DCN (Decorin) in Homo sapiens (entries 1 to 249 of 498)

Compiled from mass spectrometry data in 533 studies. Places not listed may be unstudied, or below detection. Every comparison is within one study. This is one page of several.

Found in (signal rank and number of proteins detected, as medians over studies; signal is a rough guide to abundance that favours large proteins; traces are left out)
- amnion — no. 5 of 2100 (1 study)
- thoracic aorta — no. 10 of 6800 (1 study)
- breast — no. 9 of 2300 (6 studies, 4 to 130)
- muscle-tendon tissue — no. 12 of 3000 (1 study)
- outer foreskin — no. 6 of 600 (1 study)
- synovial membrane — no. 21 of 7000 (1 study)
- intervertebral disc — no. 8 of 750 (2 studies, 4 to 11)
- choroid plexus organoids — no. 22 of 6300 (1 study)
- outer annulus fibrosus — no. 11 of 1500 (1 study)
- sural nerve — no. 9 of 920 (1 study)
- dermis — no. 15 of 2300 (3 studies, 5 to 1300)
- inner foreskin — no. 8 of 580 (1 study)
- NP/inner annulus fibrosus — no. 13 of 990 (1 study)
- inner annulus fibrosus — no. 13 of 970 (1 study)
- skin — no. 18 of 1800 (15 studies, middle half 8 to 41)
- cartilage — no. 11 of 620 (1 study)
- aortic valve — no. 29 of 3800 (1 study)
- colon submucosa/wall — no. 26 of 3000 (1 study)
- olfactory mucosa — no. 29 of 3300 (1 study)
- nucleus pulposus — no. 14 of 450 (2 studies, 7 to 20)
- articular cartilage — no. 16 of 630 (3 studies, 7 to 53)
- pancreatic tumor stroma — no. 29 of 1900 (1 study)
- subcutaneous adipose tissue — no. 38 of 3100 (4 studies, 5 to 560)
- peritoneum — no. 13 of 320 (1 study)
- intervertebral disc (Homo sapiens with Mycobacterium tuberculosis) — no. 28 of 1400 (1 study)
- palmar fascia — no. 10 of 160 (1 study)
- articular cartilage superficial zone — no. 9 of 120 (1 study)
- annulus fibrosus — no. 9 of 100 (1 study)
- ovary — no. 43 of 2300 (1 study)
- visceral adipose tissue — no. 43 of 2300 (3 studies, 34 to 45)
- skull bone marrow — no. 61 of 4300 (1 study)
- pancreatic tumor — no. 67 of 5100 (4 studies, 15 to 89)
- breast lobules — no. 29 of 900 (1 study)
- mammary gland — no. 31 of 950 (1 study)
- trigeminal ganglion — no. 52 of 2300 (1 study)
- iPSC-derived cardioids — no. 76 of 4600 (1 study)
- placental villi — no. 67 of 3200 (1 study)
- decidua — no. 52 of 1900 (1 study)
- articular cartilage deep zone — no. 12 of 99 (1 study)
- right atrial appendage — no. 78 of 3900 (1 study)
- lung fibroblasts on scaffold — no. 25 of 390 (1 study)
- mitral valve — no. 55 of 1900 (2 studies, 18 to 92)
- uterosacral ligament — no. 38 of 870 (1 study)
- dermal interstitial fluid — no. 47 of 1300 (1 study)
- appendix — no. 59 of 2000 (1 study)
- placental villi (Homo sapiens with Zika virus) — no. 76 of 3200 (1 study)
- articular cartilage middle zone — no. 14 of 110 (1 study)
- gingiva — no. 53 of 1400 (1 study)
- 3D bone model — no. 84 of 3300 (1 study)
- amniotic fluid — no. 61 of 1700 (2 studies, 40 to 82)
- metastatic pancreatic ductal adenocarcinoma tumor — no. 120 of 7000 (1 study)
- urinary bladder — no. 84 of 3100 (2 studies, 33 to 140)
- abdominal aorta — no. 40 of 600 (1 study)
- myotubes — no. 120 of 4800 (1 study)
- lung — no. 94 of 3100 (11 studies, middle half 54 to 370)
- epidermis of skin equivalent — no. 100 of 3700 (1 study)
- transplanted colon organoids — no. 120 of 4700 (1 study)
- nasal mucosa — no. 86 of 2400 (2 studies, 66 to 110)
- cardiac microtissue — no. 100 of 3300 (1 study)
- breast tumor — no. 97 of 2900 (7 studies, 49 to 220)
- adrenal gland — no. 140 of 6300 (3 studies, 79 to 740)
- midbrain organoids — no. 150 of 6300 (1 study)
- iPSC-derived skeletal muscle cells — no. 66 of 1200 (1 study)
- melanoma tumor — no. 100 of 2700 (1 study)
- femoral artery — no. 120 of 3600 (1 study)
- pancreatic stroma — no. 91 of 2000 (1 study)
- pancreatic neuroendocrine neoplasm — no. 170 of 7000 (1 study)
- tumor — no. 160 of 6200 (1 study)
- head and neck squamous cell carcinoma tumor — no. 200 of 9200 (1 study)
- colon mucosa — no. 130 of 3700 (4 studies, 90 to 450)
- lentoid bodies — no. 200 of 8700 (1 study)
- thyroid — no. 96 of 1900 (2 studies, 82 to 110)
- coronary artery — no. 66 of 880 (1 study)
- left atrial appendage — no. 100 of 2200 (1 study)
- peripheral nerve — no. 50 of 450 (1 study)
- thyroid gland — no. 160 of 4000 (3 studies, 68 to 230)
- oral squamous cell carcinoma — no. 190 of 4600 (1 study)
- anus — no. 150 of 2600 (1 study)
- meninges — no. 160 of 2800 (2 studies, 120 to 190)
- colon — no. 200 of 4300 (9 studies, middle half 120 to 600)
- lung tumor — no. 220 of 4700 (5 studies, 70 to 850)
- arterial media — no. 82 of 670 (1 study)
- liver metastasis — no. 270 of 7000 (1 study)
- skin dermal-epidermal junction — no. 100 of 920 (1 study)
- iris — no. 180 of 2800 (1 study)
- melanoma — no. 270 of 6100 (2 studies, 230 to 310)
- ovarian carcinoma — no. 230 of 4400 (1 study)
- chorionic villi — no. 120 of 1100 (2 studies, 97 to 150)
- prostate — no. 180 of 2500 (5 studies, 31 to 2000)
- interventricular septum — no. 270 of 5400 (1 study)
- proximal colon — no. 150 of 1600 (1 study)
- temporal artery — no. 250 of 4200 (1 study)
- distal colon — no. 150 of 1600 (1 study)
- lymph node perfusate — no. 150 of 1500 (1 study)
- terminal ileum — no. 160 of 1500 (1 study)
- dental pulp — no. 120 of 870 (1 study)
- seminal vesicle — no. 180 of 1800 (1 study)
- umbilical artery — no. 95 of 500 (1 study)
- ascending colon — no. 210 of 2300 (1 study)
- soleus muscle — no. 300 of 4700 (2 studies, 210 to 380)
- infrarenal aorta — no. 210 of 2300 (1 study)
- stem cell-derived cardiomyocyte aggregates — no. 280 of 4000 (1 study)
- left ventricle — no. 310 of 5000 (5 studies, 150 to 790)
- skull — no. 300 of 4200 (2 studies, 250 to 340)
- pancreatic tumor epithelium — no. 260 of 3200 (1 study)
- fibroblastic foci — no. 210 of 2000 (2 studies, 190 to 230)
- oral squamous cell carcinoma tissue — no. 210 of 1700 (1 study)
- heart — no. 260 of 2800 (5 studies, 120 to 1200)
- alveolar type 2 epithelial cells — no. 260 of 2600 (1 study)
- mature scar — no. 190 of 1400 (1 study)
- myocardium — no. 280 of 2800 (1 study)
- metastatic tumor — no. 240 of 2100 (1 study)
- bile duct — no. 280 of 2800 (2 studies, 110 to 450)
- skeletal muscle — no. 250 of 2100 (17 studies, middle half 150 to 400)
- jejunal mucosa — no. 440 of 6400 (1 study)
- ovarian tumor — no. 480 of 7300 (3 studies, 470 to 480)
- sonicate fluid — no. 240 of 1900 (2 studies, 150 to 330)
- occipital artery — no. 360 of 4200 (1 study)
- tonsil — no. 360 of 3600 (2 studies, 340 to 390)
- tooth dentine — no. 66 of 120 (1 study)
- lymph node — no. 270 of 2000 (1 study)
- craniopharyngioma — no. 370 of 3600 (1 study)
- intracranial artery — no. 130 of 420 (1 study)
- kidney cortex — no. 420 of 4600 (2 studies, 350 to 500)
- left atrium — no. 460 of 5300 (1 study)
- heart left ventricle — no. 350 of 3100 (5 studies, 260 to 580)
- vertebral bone — no. 120 of 360 (1 study)
- lung adenocarcinoma — no. 450 of 4800 (2 studies, 290 to 600)
- right atrium — no. 470 of 5200 (2 studies, 420 to 510)
- osteoblasts — no. 540 of 7100 (1 study)
- colorectal tumor — no. 420 of 4000 (5 studies, 190 to 1300)
- paraganglioma — no. 390 of 3500 (1 study)
- vertebra bone marrow — no. 500 of 5400 (1 study)
- lymph — no. 110 of 250 (1 study)
- kidney — no. 370 of 2800 (8 studies, middle half 240 to 650)
- exocrine pancreas — no. 580 of 6700 (1 study)
- cerebral organoids — no. 550 of 6100 (5 studies, 210 to 2000)
- aqueous humor — no. 200 of 740 (6 studies, 92 to 270)
- left ventricle myocardium — no. 410 of 2700 (3 studies, 140 to 760)
- exocrine pancreas parenchyma — no. 400 of 2500 (1 study)
- kidney tubulointerstitium — no. 680 of 6800 (1 study)
- cardiac organoids — no. 600 of 5200 (2 studies, 570 to 630)
- skeletal muscle fibers — no. 390 of 2200 (7 studies, 240 to 970)
- teratoma — no. 510 of 3400 (1 study)
- vertebra — no. 660 of 5700 (1 study)
- myospheres — no. 430 of 2500 (1 study)
- medulloblastoma — no. 770 of 7700 (2 studies, 400 to 1100)
- meningioma — no. 360 of 1600 (2 studies, 180 to 530)
- cartilage chondrocytes — no. 500 of 3100 (1 study)
- carotid atherosclerotic plaque — no. 500 of 3000 (2 studies, 150 to 850)
- bile — no. 420 of 2000 (2 studies, 400 to 430)
- articular chondrocytes — no. 780 of 7200 (1 study)
- Burkitt lymphoma tumor — no. 650 of 4900 (1 study)
- blood serum — no. 340 of 1300 (1 study)
- type 2 skeletal muscle fibers — no. 410 of 1900 (1 study)
- gingival fibroblasts (Homo sapiens with Human alphaherpesvirus 1) — no. 690 of 5200 (1 study)
- cerebrospinal fluid — no. 280 of 820 (24 studies, middle half 230 to 330)
- vertebral bone marrow — no. 280 of 760 (1 study)
- pleura — no. 760 of 5500 (1 study)
- HFF cells infected with parasites (Toxoplasma gondii with Homo sapiens) — no. 660 of 4000 (1 study)
- foreskin fibroblasts — no. 740 of 5100 (2 studies, 640 to 850)
- ileum — no. 650 of 3500 (1 study)
- cultured adipocytes — no. 870 of 6000 (1 study)
- liver spheroids — no. 900 of 5900 (1 study)
- pelvis bone marrow — no. 890 of 5500 (1 study)
- type 1 skeletal muscle fibers — no. 540 of 1900 (1 study)
- vitreous humor — no. 320 of 640 (1 study)
- intestine — no. 630 of 2400 (2 studies, 130 to 1100)
- placenta — no. 510 of 1500 (2 studies, 140 to 880)
- right ventricle myocardium — no. 670 of 2600 (1 study)
- medulloblastoma tumor — no. 1200 of 8300 (1 study)
- gastric tumor stroma — no. 510 of 1500 (1 study)
- adrenal medulla — no. 660 of 2400 (1 study)
- epiretinal membrane — no. 460 of 1200 (1 study)
- esophagus — no. 720 of 2800 (6 studies, 480 to 1100)
- Tig120 fibroblasts — no. 820 of 3500 (1 study)
- kidney stone — no. 280 of 400 (1 study)
- carotid artery — no. 660 of 2200 (1 study)
- spleen — no. 820 of 3200 (1 study)
- colon goblet cells — no. 1200 of 6800 (1 study)
- rectal cancer — no. 930 of 4000 (1 study)
- mural thrombus — no. 610 of 1700 (1 study)
- iPSC-derived midbrain dopaminergic neurons — no. 1200 of 6800 (2 studies, 610 to 1800)
- colorectal adenoma — no. 1100 of 5200 (2 studies, 820 to 1400)
- liver — no. 1100 of 4700 (19 studies, middle half 760 to 1400)
- proximal tubular epithelial cells — no. 1300 of 6400 (1 study)
- tumor interstitial fluid — no. 630 of 1400 (2 studies, 340 to 920)
- surgical drain fluid — no. 700 of 1700 (1 study)
- dermal fibroblasts — no. 1200 of 5300 (8 studies, middle half 770 to 1500)
- lung alveoli — no. 700 of 1700 (1 study)
- endometrial stromal cells — no. 630 of 1300 (1 study)
- testicular peritubular cells — no. 920 of 2600 (2 studies, 660 to 1200)
- drain fluid — no. 700 of 1500 (1 study)
- colon organoids — no. 1600 of 7400 (1 study)
- olfactory bulb — no. 1100 of 3300 (1 study)
- pancreas — no. 1200 of 3600 (6 studies, 84 to 3000)
- high-grade glioma — no. 1300 of 4600 (1 study)
- pelvis — no. 1500 of 5400 (1 study)
- urine — no. 830 of 1700 (2 studies, 650 to 1000)
- skin fibroblasts — no. 1300 of 4100 (7 studies, 630 to 2100)
- duodenum — no. 810 of 1500 (1 study)
- hippocampal graft (Homo sapiens with Mus musculus) — no. 1900 of 7600 (1 study)
- cytotrophoblast progenitor cells — no. 1200 of 2900 (1 study)
- coronary artery smooth muscle cells — no. 1400 of 3600 (2 studies, 1100 to 1700)
- brainstem organoids — no. 1300 of 3000 (1 study)
- dental pulp stem cells — no. 1600 of 4400 (1 study)
- uterine fluid — no. 1200 of 2400 (1 study)
- thrombus — no. 1200 of 2300 (1 study)
- cardiac fibroblasts — no. 1400 of 3200 (2 studies, 1100 to 1700)
- mesenchymal stem cells — no. 1700 of 4500 (2 studies, 1600 to 1700)
- pericytes (Homo sapiens with Severe acute respiratory syndrome coronavirus 2) — no. 2000 of 6500 (1 study)
- cancer-associated fibroblasts — no. 2100 of 6700 (2 studies, 1700 to 2400)
- hepatic stellate cells — no. 2000 of 6400 (1 study)
- WI-38 cells — no. 1300 of 2500 (1 study)
- pericytes (Homo sapiens with Human immunodeficiency virus 1 with Severe acute respiratory syndrome coronavirus 2) — no. 2100 of 6500 (1 study)
- anterior lens capsule — no. 2000 of 5500 (1 study)
- gastric tumor tissue immune cells — no. 1100 of 1600 (1 study)
- kidney organoids — no. 1700 of 3800 (2 studies, 1600 to 1700)
- Hs 578T cells — no. 2100 of 5800 (1 study)
- adipocytes — no. 1700 of 3700 (2 studies, 800 to 2500)
- pancreatic islets — no. 2100 of 5800 (2 studies, 1400 to 2800)
- valve interstitial cells — no. 2400 of 7600 (1 study)
- monocytes — no. 1800 of 3900 (1 study)
- placenta barrier model — no. 2400 of 7000 (1 study)
- SGBS preadipocytes — no. 1500 of 2600 (1 study)
- brown adipocytes — no. 1600 of 3100 (1 study)
- frontal lobe — no. 1600 of 3000 (1 study)
- HCA2 fibroblasts — no. 1300 of 2000 (1 study)
- epidermis — no. 1500 of 2600 (1 study)
- synovial fibroblasts — no. 2300 of 6000 (1 study)
- brainstem — no. 1900 of 4000 (1 study)
- cerebral cortex — no. 2300 of 5600 (1 study)
- pericytes — no. 2500 of 6500 (1 study)
- glioblastoma — no. 2600 of 6400 (3 studies, 1200 to 2800)
- testis — no. 2000 of 3900 (2 studies, 240 to 3800)
- kidney tubular epithelial cells — no. 3200 of 9200 (1 study)
- bone marrow mesenchymal stromal cells — no. 2400 of 4800 (2 studies, 1500 to 3200)
- kidney tubules — no. 2400 of 5000 (1 study)
- COR-L24 cells — no. 3200 of 8500 (1 study)
- bone marrow mesenchymal stem cells — no. 3100 of 7100 (1 study)
- prefrontal cortex — no. 3400 of 8500 (1 study)
- mesangial cells — no. 3100 of 6800 (1 study)
- hippocampus — no. 2500 of 4200 (3 studies, 2200 to 3200)
- premotor cortex — no. 2400 of 3700 (1 study)
- skeletal muscle myotubes — no. 2400 of 3600 (1 study)
- fibroblasts — no. 3100 of 5700 (4 studies, 1400 to 3800)
- iPSC-derived retinal pigment epithelium — no. 3700 of 7600 (1 study)
- HFFF-TERT fibroblasts — no. 3600 of 6900 (2 studies, 3200 to 4000)
- fibroblasts (Homo sapiens with Murine respirovirus) — no. 3700 of 7300 (1 study)